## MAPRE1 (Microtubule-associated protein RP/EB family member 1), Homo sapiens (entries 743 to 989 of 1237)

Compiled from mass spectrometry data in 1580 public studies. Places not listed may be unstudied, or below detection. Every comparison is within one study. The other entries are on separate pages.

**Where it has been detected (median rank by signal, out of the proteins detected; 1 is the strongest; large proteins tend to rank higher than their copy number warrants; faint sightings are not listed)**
• sonicate fluid: #720 of 1900 (2 studies, 640 to 810)
• skin: #980 of 3400 (10 studies, middle half 820 to 1100)
• endometrial stromal cells: #600 of 1300 (1 study)
• adipocytes: #1000 of 3700 (2 studies, 980 to 1100)
• RH36 cells: #1100 of 4300 (1 study)
• renal proximal tubular epithelial cells: #1500 of 7500 (1 study)
• thrombus: #710 of 1800 (2 studies, 600 to 820)
• UMRC-2 cells: #830 of 2400 (1 study)
• ileum: #1000 of 3500 (1 study)
• NUGC cells: #810 of 2200 (1 study)
• OV231 cells: #1500 of 7200 (1 study)
• honeycomb cyst airway: #1000 of 3500 (1 study)
• iPSC-derived cardioids: #1200 of 4600 (1 study)
• left atrial appendage: #810 of 2200 (1 study)
• gingiva: #660 of 1400 (1 study)
• breast tumor: #1100 of 3700 (8 studies, middle half 780 to 1200)
• anterior lens capsule: #1300 of 5500 (1 study)
• premotor cortex: #1100 of 3700 (1 study)
• visceral adipose tissue: #840 of 2300 (3 studies, 640 to 1300)
• anus: #900 of 2600 (1 study)
• trigeminal ganglion: #850 of 2300 (1 study)
• MCF7-TR cells: #1000 of 3100 (1 study)
• dorsolateral prefrontal cortex: #960 of 2800 (1 study)
• cultured adipocytes: #1400 of 6000 (1 study)
• pheochromocytoma cells: #1100 of 3600 (1 study)
• kidney tubules: #1300 of 5000 (1 study)
• left ventricle: #1300 of 5000 (5 studies, 740 to 1700)
• intermediate monocytes: #1200 of 4100 (1 study)
• tear fluid: #1000 of 3000 (5 studies, 580 to 1200)
• induced hepatocytes: #1400 of 5900 (1 study)
• right atrial appendage: #1200 of 3900 (1 study)
• kidney: #1000 of 3100 (8 studies, middle half 950 to 1400)
• lens: #550 of 880 (2 studies, 460 to 640)
• prostate tumor orthograft (Homo sapiens with Mus musculus): #1000 of 3000 (1 study)
• entorhinal cortex: #1300 of 4800 (1 study)
• bile duct: #1300 of 4600 (1 study)
• BT12 cells: #910 of 2400 (1 study)
• cerebral cortex: #1300 of 4600 (6 studies, 400 to 2100)
• NCI-H660 cells: #1800 of 9500 (1 study)
• seminal vesicle: #810 of 1800 (1 study)
• intestinal organoid monolayers (Homo sapiens with microbial community): #1500 of 6300 (1 study)
• perirhinal cortex: #1300 of 4900 (1 study)
• gastric tumor tissue immune cells: #780 of 1600 (1 study)
• synovial membrane: #1600 of 7000 (1 study)
• upper respiratory tract swabs (Homo sapiens with Severe acute respiratory syndrome coronavirus 2): #670 of 1200 (1 study)
• heart left ventricle: #1400 of 5500 (3 studies, 1300 to 1600)
• adrenal gland: #1500 of 6300 (3 studies, 1000 to 2000)
• 3D intestinal model (Homo sapiens with Entamoeba histolytica): #680 of 1200 (1 study)
• NUGC-4 cells: #930 of 2300 (1 study)
• lung alveoli: #800 of 1700 (1 study)
• occipital cortex: #1200 of 3800 (1 study)
• prefrontal cortex: #790 of 1600 (3 studies, 410 to 2300)
• amygdala: #810 of 1700 (1 study)
• myospheres: #970 of 2500 (1 study)
• skin tumor: #1600 of 6500 (1 study)
• brown adipocytes: #1100 of 3100 (1 study)
• thyroid: #870 of 1900 (3 studies, 810 to 1400)
• intestine: #960 of 2400 (2 studies, 760 to 1200)
• aortic valve: #1200 of 3800 (1 study)
• occipital artery: #1300 of 4200 (1 study)
• D283 Med cells: #1900 of 9600 (1 study)
• H1944 cells: #1000 of 2700 (1 study)
• iPSC-derived retinal pigment epithelium: #1800 of 7600 (1 study)
• dental pulp: #600 of 870 (1 study)
• fibroblasts (Homo sapiens with Human betaherpesvirus 5): #1700 of 6900 (1 study)
• temporal artery: #1300 of 4200 (1 study)
• gastric tumor tissue: #800 of 1500 (1 study)
• gastric tumor stroma: #810 of 1500 (1 study)
• mature scar: #780 of 1400 (1 study)
• liver spheroids: #1600 of 5900 (1 study)
• heart: #1200 of 3500 (4 studies, 960 to 1500)
• amniotic fluid cells: #1100 of 2700 (1 study)
• C-33 A cells: #790 of 1400 (1 study)
• CA1 region of hippocampus: #1600 of 5300 (1 study)
• epithelium overlying fibroblastic foci: #1100 of 2500 (1 study)
• left ventricle myocardium: #1100 of 2700 (2 studies, 830 to 1400)
• adrenal medulla: #1100 of 2400 (1 study)
• temporal lobe: #1300 of 3800 (1 study)
• sperm: #1500 of 5000 (5 studies, 1200 to 3100)
• skull: #1600 of 5100 (1 study)
• skull bone marrow: #1400 of 4300 (1 study)
• mitral valve: #1200 of 3000 (1 study)
• HepaRG cells: #1000 of 2200 (2 studies, 790 to 1300)
• iPSC-derived skeletal muscle cells: #750 of 1200 (1 study)
• dermal interstitial fluid: #800 of 1300 (1 study)
• cerebellar cortex: #750 of 1100 (2 studies, 480 to 1000)
• appendix: #1000 of 2000 (1 study)
• myocardium: #1200 of 2800 (1 study)
• ovary: #1400 of 3600 (2 studies, 1300 to 1400)
• cardiac microtissue: #1300 of 3300 (1 study)
• amnion: #1000 of 2100 (1 study)
• craniopharyngioma: #1400 of 3600 (1 study)
• parietal cortex: #1400 of 3700 (1 study)
• esophageal epithelium: #1200 of 2500 (1 study)
• HSC-6 cells: #1300 of 3200 (1 study)
• cerebellum: #1400 of 3500 (4 studies, 1200 to 1800)
• AML blasts: #1800 of 5800 (2 studies, 610 to 3000)
• liver microtissues: #870 of 1300 (1 study)
• embryo: #830 of 1200 (1 study)
• ocular surface: #960 of 1600 (1 study)
• pancreatic cancer cells: #1900 of 6300 (3 studies, 240 to 1900)
• blood: #1100 of 2200 (2 studies, 400 to 1800)
• meninges: #1200 of 2400 (1 study)
• tubulointerstitium: #870 of 1300 (1 study)
• mammary xenograft tumor (Homo sapiens with Mus musculus): #2200 of 8100 (1 study)
• cytotrophoblast progenitor cells: #1300 of 2900 (1 study)
• CaOV3 cells: #1800 of 5000 (1 study)
• alveoli: #920 of 1400 (1 study)
• pleura: #1900 of 5500 (1 study)
• duodenum: #910 of 1300 (2 studies, 820 to 1000)
• sputum: #1100 of 1800 (3 studies, 570 to 1200)
• N/TERT-1 keratinocytes: #2100 of 6900 (1 study)
• ascending colon: #1200 of 2300 (1 study)
• drain fluid: #1000 of 1500 (1 study)
• MDA-MB-435 cells: #1200 of 2000 (1 study)
• air-liquid interface bronchial epithelial cultures (Homo sapiens with Rhinovirus C): #1100 of 1900 (1 study)
• proximal colon: #1000 of 1600 (1 study)
• distal colon: #1000 of 1600 (1 study)
• skeletal muscle: #1500 of 3100 (6 studies, 1100 to 2100)
• skeletal muscle fibers: #1200 of 2200 (3 studies, 700 to 1300)
• pelvis bone marrow: #2000 of 5500 (1 study)
• right ventricle myocardium: #1400 of 2600 (1 study)
• liver: #1900 of 4800 (16 studies, middle half 1500 to 2800)
• oral squamous cell carcinoma tissue: #1100 of 1700 (1 study)
• brainstem: #1800 of 4000 (1 study)
• SCC-25 cells: #1700 of 3300 (1 study)
• vertebra bone marrow: #2200 of 5400 (1 study)
• proximal tubular epithelial cells: #2400 of 6400 (1 study)
• metastatic pancreatic ductal adenocarcinoma tumor: #2500 of 7000 (1 study)
• small airway: #1600 of 2600 (1 study)
• motor cortex: #1700 of 3000 (1 study)
• BJ fibroblasts: #1600 of 2500 (1 study)
• primary hepatocytes: #2400 of 5400 (2 studies, 2000 to 2900)
• uterine fluid: #1600 of 2400 (1 study)
• dentate gyrus: #2300 of 4900 (1 study)
• HFF cells infected with parasites (Toxoplasma gondii with Homo sapiens): #2100 of 4000 (1 study)
• dental plaque (microbial community with Homo sapiens): #1700 of 2500 (1 study)
• hepatocyte spheroids: #1900 of 3200 (1 study)
• 3D bone model: #2100 of 3300 (1 study)
• thoracic aorta: #3000 of 6800 (1 study)
• muscle-tendon tissue: #2000 of 3000 (1 study)
• hepatocytes: #3000 of 4800 (2 studies, 2700 to 3300)
• soleus muscle: #3000 of 4700 (2 studies, 2100 to 3900)
• Flp-In T-REx 293 cells: #4100 of 8300 (1 study)

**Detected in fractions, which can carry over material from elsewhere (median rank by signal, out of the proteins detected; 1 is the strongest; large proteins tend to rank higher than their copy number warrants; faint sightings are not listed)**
• blood serum, peptide fraction: #32 of 140 (1 study)
• fetal cortex cerebroids, cellular CHAPS-soluble fraction: #150 of 2700 (1 study)
• MDS-L cells, nucleus: #140 of 2400 (1 study)
• MDA-MB-231 cells, membranes: #190 of 4300 (1 study)
• NCI-H2081 cells, culture medium: #110 of 1400 (1 study)
• HEK293 cells, soluble fraction: #200 of 4300 (1 study)
• MDA-MB-231 cells, cytosol: #200 of 4200 (1 study)
• NCI-H358 cells in decellularized lung scaffold, extracellular matrix extract (Homo sapiens with Rattus norvegicus): #180 of 3000 (1 study)
• HEK293F cells, cytoplasm: #250 of 5700 (1 study)
• BEAS-2B cells, nucleus: #200 of 3600 (1 study)
• LS1034 cells, culture medium: #260 of 5700 (1 study)
• HEK293 cells, culture medium: #190 of 2500 (1 study)
• WI-26 fibroblasts, culture medium: #170 of 2000 (1 study)
• glioblastoma cells, culture medium: #210 of 2300 (2 studies, 150 to 260)
• MDA-MB-231 cells, nucleus: #290 of 4600 (1 study)
• brain microvascular endothelial cells, culture medium: #180 of 1700 (1 study)
• iPSC-derived motor neurons, synaptosomes: #260 of 3300 (1 study)
• prostate cancer cells, culture medium: #270 of 3600 (2 studies, 190 to 350)
• induced pluripotent stem cells, culture medium: #180 of 1600 (1 study)
• apoptotic bodies, extracellular vesicles: #220 of 2200 (1 study)
• platelets, secretome: #210 of 1900 (1 study)
• JEG-3 cells, extracellular vesicles (Homo sapiens with Zika virus): #200 of 1600 (1 study)
• U937 cells, culture medium: #230 of 2100 (1 study)
• spinal microtissues, culture medium: #150 of 830 (1 study)
• THP-1 cells, culture medium: #230 of 2000 (1 study)
• neutrophils, cytosol: #200 of 1500 (1 study)
• lung cancer cell lines, culture medium: #350 of 4100 (1 study)
• OE21 cells, culture medium: #190 of 1200 (1 study)
• IMR-90 cells, soluble fraction: #460 of 7100 (1 study)
• Man-13 embryonic stem cells, culture medium: #270 of 2300 (1 study)
• HD-MB03 cells, nucleus: #260 of 2200 (1 study)
• BLaER1 cells, chromatin: #400 of 4800 (1 study)
• HEK293 cells, cytosol: #340 of 3500 (1 study)
• HEK293F cells, cytosol: #310 of 2900 (1 study)
• naive pluripotent stem cells, chromatin: #440 of 5600 (1 study)
• HAP1 cells, nucleus: #290 of 2400 (1 study)
• fetal cortex cerebroids, soluble ECM fraction: #310 of 2800 (1 study)
• seminal plasma, extracellular vesicles: #290 of 2200 (1 study)
• BEAS-2B cells, cytoplasm: #390 of 3800 (1 study)
• HCC4018 cells, culture medium: #250 of 1500 (1 study)
• Jurkat cells, nucleus: #290 of 1900 (1 study)
• aorta, anion exchange early peak: #230 of 1200 (1 study)
• pancreatic cancer cell lines, culture medium: #430 of 4100 (1 study)
• Capan-2 cells, culture medium: #160 of 560 (1 study)
• HT-29 cells, culture medium: #320 of 2200 (1 study)
• breast cancer cell lines, culture medium: #260 of 1500 (1 study)
• fibroblasts, cytosol (Homo sapiens with Murine respirovirus): #540 of 5900 (1 study)
• T-47D cells, extracellular vesicles: #190 of 690 (1 study)
• Kelly cells, culture medium: #190 of 690 (1 study)
• fibroblasts, cytosol: #560 of 6100 (1 study)
• OVCAR-8 cells, cell surface: #260 of 1300 (1 study)
• MEG-01 cells, secretome: #350 of 2300 (1 study)
• HNSCC cell lines, culture medium: #400 of 3000 (1 study)
• LoVo cells, culture medium: #340 of 2100 (1 study)
• colorectal cancer cell lines, culture medium: #480 of 4100 (1 study)
• U2OS cells, microtubule-enriched residue: #410 of 2800 (1 study)
• H1703 cells, culture medium: #250 of 1100 (1 study)
• MDA-MB-231 cells, culture medium: #400 of 2700 (3 studies, 370 to 560)
• virions (Zaire ebolavirus with Homo sapiens): #460 of 3300 (1 study)
• NB-19 cells, culture medium: #220 of 750 (1 study)
• JEG-3 cells, extracellular vesicles: #330 of 1600 (1 study)
• HCT116 cells, culture medium: #400 of 2400 (2 studies)
• HUVEC, culture medium: #460 of 3100 (1 study)
• iPSC-derived cardiomyocytes, culture medium: #320 of 1500 (1 study)
• HPDE cells, culture medium: #360 of 2000 (1 study)
• MDA-MB-231 cells, sheddome supernatant: #380 of 2100 (1 study)
• HBEC34-KT cells, culture medium: #310 of 1400 (1 study)
• virions (Human betaherpesvirus 5 with Homo sapiens): #350 of 1800 (1 study)
• brain, extracellular matrix: #290 of 1200 (1 study)
• Expi293F cells, extracellular vesicles: #450 of 2900 (1 study)
• dental pulp stem cells, culture medium: #400 of 2300 (1 study)
• neuroblastoma tumoroids, culture medium: #290 of 1200 (1 study)
• pancreatic ductal adenocarcinoma cells, secretome: #470 of 3100 (1 study)
• MIA PaCa-2 cells, soluble fraction: #370 of 2000 (1 study)
• HS-5 cells, culture medium: #370 of 1900 (1 study)
• KE-37 cells, centrosomes: #460 of 3000 (1 study)
• NCCIT cells, membranes: #490 of 3400 (1 study)
• LAPC-4 cells, extracellular vesicles: #650 of 5600 (1 study)
• leukocyte- and platelet-rich fibrin, culture medium: #260 of 900 (1 study)
• myotubes, culture medium: #440 of 2500 (1 study)
• 16HBE14o- cells, microvesicles: #540 of 3800 (1 study)
• Caco-2 cells, culture medium: #410 of 2100 (2 studies, 330 to 480)
• iPSC-derived astrocytes, culture medium: #500 of 3100 (1 study)
• H522 cells, culture medium: #320 of 1300 (1 study)
• SW480 cells, culture medium: #550 of 3700 (2 studies, 430 to 660)
• NBL-S cells, plasma membrane: #630 of 4800 (1 study)
• Jurkat cells, extracellular vesicles: #620 of 4600 (1 study)
• iPSC-derived cortical neurons, insoluble fraction: #520 of 3200 (1 study)
• NGP cells, plasma membrane: #680 of 5500 (1 study)
• HEK293 cells, nucleoplasm: #560 of 3700 (2 studies, 470 to 640)
• cancer-associated fibroblasts, culture medium: #590 of 4100 (1 study)
• H1975 cells, culture medium: #320 of 1200 (1 study)
• SUIT-2 cells, culture medium: #410 of 1900 (1 study)
• iPSC-derived cardiac fibroblast matrix, decellularized extracellular matrix: #730 of 5700 (1 study)
• SU-DHL-5 cells, chromatin: #560 of 3400 (1 study)
• HEK293 cells, mitochondria: #800 of 6900 (3 studies, 780 to 940)
• MDA-MB-231 cells, extracellular vesicles: #440 of 2100 (2 studies, 380 to 510)
• Huh7 cells, culture medium: #370 of 1400 (1 study)
• MIA PaCa-2 cells, culture medium: #510 of 2600 (2 studies, 480 to 540)
• HL-60 cells, nucleus: #430 of 1900 (1 study)
• pancreatic cancer cells, culture medium: #370 of 1300 (1 study)
• stem cells from human exfoliated deciduous teeth, culture medium: #460 of 2100 (1 study)
• rhabdomyosarcoma cells, membranes: #680 of 4500 (1 study)